Homo sapiens NAA80 (N-alpha-acetyltransferase 80)

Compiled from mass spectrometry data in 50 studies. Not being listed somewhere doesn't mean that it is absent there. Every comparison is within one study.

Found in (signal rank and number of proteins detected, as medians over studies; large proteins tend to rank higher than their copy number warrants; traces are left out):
- OPM-2 cells: rank 2200 of 8100 (1 study)
- LP-1 cells: rank 2400 of 8100 (1 study)
- jejunal enterocytes: rank 3000 of 6200 (1 study)
- jejunal mucosa: rank 3400 of 6400 (1 study)
- LX-2 cells: rank 3800 of 7300 (2 studies, 3100 to 4400)
- Jurkat cells: rank 4000 of 8000 (2 studies, 3700 to 4300)
- sperm: rank 3700 of 6800 (2 studies, 2900 to 4500)
- prostate cancer cells: rank 4500 of 9600 (1 study)
- SUM159PT cells: rank 4000 of 6400 (1 study)
- HEK293T cells: rank 4800 of 8100 (5 studies, 3600 to 6300)
- SW480 cells: rank 5000 of 8500 (1 study)
- white matter: rank 4600 of 6900 (1 study)
- JJN-3 cells: rank 5100 of 8400 (1 study)
- DLD-1 cells: rank 5000 of 8100 (2 studies, 4500 to 5500)
- mobilized peripheral blood CD34+ cells: rank 5200 of 8300 (1 study)
- leukemic stem/progenitor cells: rank 5100 of 7800 (1 study)
- trophectoderm-like cells: rank 5500 of 8600 (1 study)
- MDA-MB-231 cells: rank 5400 of 8500 (2 studies, 4500 to 6400)
- NCI-H929 cells: rank 5500 of 8500 (1 study)
- A549 cells: rank 5300 of 7900 (1 study)
- LNCaP cells: rank 5700 of 8800 (1 study)
- 1321N1 cells: rank 6300 of 11000 (1 study)
- HT-1080 cells: rank 5500 of 8200 (1 study)
- HCT116 cells: rank 6000 of 9700 (2 studies)
- PC-3 cells: rank 5800 of 9000 (1 study)
- PSN1 cells: rank 5700 of 8900 (1 study)
- endothelial colony forming cells: rank 5700 of 8300 (1 study)
- prefrontal cortex: rank 5800 of 8500 (1 study)
- LS180 cells: rank 6600 of 11000 (1 study)
- U2OS cells: rank 6300 of 9300 (2 studies, 5800 to 6900)
- SK-MEL-28 cells: rank 6900 of 11000 (1 study)
- HEK293 cells: rank 7000 of 11000 (1 study)

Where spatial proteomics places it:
- cytosol: U2OS cells, HEK293 cells

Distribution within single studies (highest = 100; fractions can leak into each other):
- BT-549 cells 100, HCC1937 cells 93, HCC2157 cells 81, MDA-MB-231 cells 77, down to SUM185PE cells 51
- Kasumi-10 cells 100, TALL-104 cells 90, MOLT-16 cells 88, MN-60 cells 77, down to TANOUE cells 33

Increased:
- nsp15 K290A EndoU mutant vs wild-type SARS-CoV-2 (72 h) [human stem cell-derived lung alveolar type II epithelial cells]: quantified only in K290A 72h (n=3)
- Torin vs DMSO [cultured human cells (FamC set)]: 1.4-fold (n=4)
- serum starvation (0.01% FBS, 1 day) vs complete medium [proliferative early-passage human IMR90 lung fibroblasts]: 1.5-fold (n=3)
- replicative senescence vs proliferative cells [human IMR90 lung fibroblasts]: 2.5-fold (n=4)
- day 17 of differentiation vs day 0 [human induced pluripotent stem cells differentiated into keratinocytes in culture]: 2.1-fold (n=5)
- day 10 of neuronal differentiation vs undifferentiated iPSCs [human KOLF2.1J iPSCs differentiated into neurons in culture]: 1.7-fold (n=5)
- day 14 of neuronal differentiation vs undifferentiated iPSCs [human KOLF2.1J iPSCs differentiated into neurons in culture]: 1.9-fold (n=5)
- day 21 of neuronal differentiation vs undifferentiated iPSCs [human KOLF2.1J iPSCs differentiated into neurons in culture]: 1.9-fold (n=5)
- CTCF degradation by IAA (48 h) vs untreated [human SEM B-cell acute lymphoblastic leukemia cells carrying an auxin-inducible degron on CTCF]: 1.8-fold (n=3)

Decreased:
- osteogenic induction for 14 days vs growth medium (day 0), mock control cells [human ASC/TERT1 adipose-derived mesenchymal stem cells carrying an empty vector]: 2.7-fold (n=3)
- ATP5PD knockout vs wild type [human HEK293T cells]: 2.4-fold (n=3)
- iPSC 201B7 vs parental dermal fibroblasts [human induced pluripotent stem cells 201B7 vs human dermal fibroblasts HDF1388 in culture]: 2.1-fold (n=3)
- 2% DMSO vs N2B27 medium without DMSO [human naive pluripotent stem cells differentiated in 2D culture toward trophectoderm]: 1.5-fold

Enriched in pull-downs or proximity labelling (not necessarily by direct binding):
- IFNAR2-TurboID vs Lyn11-GFP-TurboID, no IFN-α2 [streptavidin pull-downs of biotinylated proteins from human MRC-5/hTERT lung fibroblasts expressing TurboID fusions]: quantified only in IFNAR2 0 min (n=3)
- IFNAR2-TurboID vs Lyn11-GFP-TurboID, both with IFN-α2 for 20 min [streptavidin pull-downs of biotinylated proteins from human MRC-5/hTERT lung fibroblasts expressing TurboID fusions]: quantified only in IFNAR2 20 min (n=3)
- TurboID-CSN5 with biotin vs without biotin [streptavidin pull-downs from human RPMI8226 cells expressing TurboID-CSN5]: quantified only in biotin (n=3)

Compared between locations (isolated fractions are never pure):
- nucleus vs cytosol, resting cells [Homo sapiens CD4+ T cells]: 3.1-fold lower (n=3)
- membrane/organelle fraction vs cytosol, resting cells [Homo sapiens CD4+ T cells]: 2.4-fold lower (n=3)

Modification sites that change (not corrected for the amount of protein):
- S217 phosphorylation (Q93015): 10% serum (10 min) vs untreated [human BT-474 cells]: 10-fold lower (n=4)
- S217 phosphorylation (Q93015): 10% serum (10 min) vs untreated [human cardiac myocytes (HCM) in culture]: 8.5-fold lower (n=4)
- S217 phosphorylation (Q93015): 10% serum (10 min) vs untreated [human DLD-1 cells]: 2.6-fold lower (n=4)
- S217 phosphorylation (Q93015): 10% serum (10 min) vs untreated [human HaCaT cells]: 20-fold lower (n=4)
- S217 phosphorylation (Q93015): 10% serum (10 min) vs untreated [human ML-1 cells]: 5.8-fold lower (n=4)
- S217 phosphorylation (Q93015): vvDD-IL2 vaccinia virus infection vs mock [human PANC-1 pancreatic carcinoma cells]: 1.5-fold lower (n=4)
- S6 phosphorylation (Q93015): 10% serum (10 min) vs untreated [human BT-474 cells]: 12-fold higher (n=4)
- S6 phosphorylation (Q93015): 2 µM rosiglitazone vs solvent control [differentiated human SGBS adipocytes at day 12]: 3.1-fold higher (n=4)
- S8 phosphorylation (Q93015): 10% serum (10 min) vs untreated [human BT-474 cells]: 19-fold lower (n=4)
- S8 phosphorylation (Q93015): 10% serum (10 min) vs untreated [human MIA PaCa-2 cells]: 1.8-fold higher (n=4)
- S8 phosphorylation (Q93015): 2 µM rosiglitazone vs solvent control [differentiated human SGBS adipocytes at day 12]: 3.1-fold higher (n=4)
- T7 phosphorylation (Q93015): brigatinib (2.5 µM, 24 h) vs untreated [human OVCAR-8 ovarian cancer cells]: 1.9-fold higher (n=3)